Title: Saccharomyces cerevisiae Ubiquitin carboxyl-terminal hydrolase 3 (UBP3)

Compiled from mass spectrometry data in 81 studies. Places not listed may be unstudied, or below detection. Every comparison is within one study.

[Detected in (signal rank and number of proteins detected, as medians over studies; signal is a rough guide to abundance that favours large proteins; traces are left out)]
• cultured cells; rank 1000 of 3300 (70 studies, middle half 870 to 1200)
• colonies; rank 1200 of 2500 (1 study)
• meiotic cells; rank 1400 of 2600 (1 study)

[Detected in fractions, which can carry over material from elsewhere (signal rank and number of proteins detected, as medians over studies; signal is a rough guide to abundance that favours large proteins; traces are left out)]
• cultured cells, crude membranes; rank 150 of 3500 (1 study)
• cultured cells, chromatin; rank 420 of 4300 (2 studies, 420 to 430)
• cultured cells, polysome fraction F4; rank 190 of 810 (1 study)
• cultured cells, heavy polysome fraction F5; rank 200 of 680 (1 study)
• cultured cells, carbonate-washed membranes; rank 510 of 2900 (1 study)
• cultured cells, ribosomes; rank 490 of 1900 (1 study)
• cultured cells, 24,000 g pellet; rank 660 of 3400 (1 study)
• cultured cells, insoluble fraction; rank 640 of 3200 (2 studies, 590 to 700)
• cultured cells, 78,000 g pellet; rank 640 of 2800 (1 study)
• cultured cells, 12,000 g pellet; rank 760 of 3600 (1 study)
• cultured cells, 6,000 g pellet; rank 980 of 4000 (1 study)
• cultured cells, nucleus; rank 1000 of 3400 (1 study)

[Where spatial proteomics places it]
• cytosol; yeast cells

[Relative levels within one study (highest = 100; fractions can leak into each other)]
• fractions of cultured cells: crude membranes 100, whole 44, carbonate-washed membranes 42, ER membranes, Rtn1 immunoisolation 42
• fractions of cultured cells: 30 kDa filter retentate 100, 50 kDa filter retentate 54, 100 kDa filter retentate 40
• fractions of cultured cells: 24,000 g pellet 100, 12,000 g pellet 97, 6,000 g pellet 92, 78,000 g pellet 89, down to cytosol 12

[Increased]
• nitrogen limitation (C/N 50) vs carbon limitation, in Saccharomyces cerevisiae chemostat cultures at dilution rate 0.2 per hour: 1.3-fold (n=2)
• 0.45 mM H2O2 (15 min) vs untreated, monosome fraction, in sucrose gradient fractions of formaldehyde-crosslinked cytoplasmic extracts from Saccharomyces cerevisiae BY4741 cells: 14-fold (n=4)
• 10 mM 3-AT (15 min) vs untreated, monosome fraction, in sucrose gradient fractions of formaldehyde-crosslinked cytoplasmic extracts from Saccharomyces cerevisiae BY4741 cells: 12-fold (n=4)

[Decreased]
• desiccated and rehydrated soluble fraction vs total lysate, in clarified lysate of Saccharomyces cerevisiae BY4742 cells from log-phase culture: 2-fold (n=3)

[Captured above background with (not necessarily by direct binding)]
• Dhh1-TAP pull-down vs total extract, in TAP-tag purifications from Saccharomyces cerevisiae cells vs total protein extract of Saccharomyces cerevisiae cells: 4.5-fold (n=3)
• Pab1-TAP pull-down vs total extract, in TAP-tag purifications from Saccharomyces cerevisiae cells vs total protein extract of Saccharomyces cerevisiae cells: 3.6-fold (n=3)

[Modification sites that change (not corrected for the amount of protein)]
• S238 phosphorylation (Q01477): rapamycin for 1 h vs untreated, in npr1 deletion cells, in Saccharomyces cerevisiae cells grown in synthetic dextrose complete medium: 2.7-fold lower (n=3)
• S339 phosphorylation (Q01477): starvation vs exponential growth, in Saccharomyces cerevisiae BY4741 cells: 1.6-fold lower (n=2)
• S341 phosphorylation (Q01477): nitrogen starvation vs exponential growth, wild type, in Saccharomyces cerevisiae wild-type cells grown in synthetic dextrose complete medium: 1.6-fold lower (n=6)
• S360 phosphorylation (Q01477): starvation vs exponential growth, in Saccharomyces cerevisiae BY4741 cells: 1.9-fold higher (n=2)
• S369 phosphorylation (Q01477): nitrogen starvation vs exponential growth, wild type, in Saccharomyces cerevisiae wild-type cells grown in synthetic dextrose complete medium: 1.6-fold lower (n=6)
• S371 phosphorylation (Q01477): nitrogen starvation vs exponential growth, wild type, in Saccharomyces cerevisiae wild-type cells grown in synthetic dextrose complete medium: 1.7-fold lower (n=6)
• S400 phosphorylation (Q01477): rim15 deletion vs wild type, both treated with rapamycin for 1 h, in Saccharomyces cerevisiae cells grown in synthetic dextrose complete medium: 2.2-fold lower (n=3)
• S400 phosphorylation (Q01477): rapamycin for 1 h vs untreated, in npr1 deletion cells, in Saccharomyces cerevisiae cells grown in synthetic dextrose complete medium: 1.5-fold higher (n=3)
• S400 phosphorylation (Q01477): starvation vs exponential growth, in Saccharomyces cerevisiae BY4741 cells: 2-fold higher (n=2)
• S837 phosphorylation (Q01477): rim15 deletion vs wild type, both treated with rapamycin for 1 h, in Saccharomyces cerevisiae cells grown in synthetic dextrose complete medium: 6.4-fold higher (n=3)
• S837 phosphorylation (Q01477): nitrogen starvation vs exponential growth, wild type, in Saccharomyces cerevisiae wild-type cells grown in synthetic dextrose complete medium: 12-fold higher (n=6)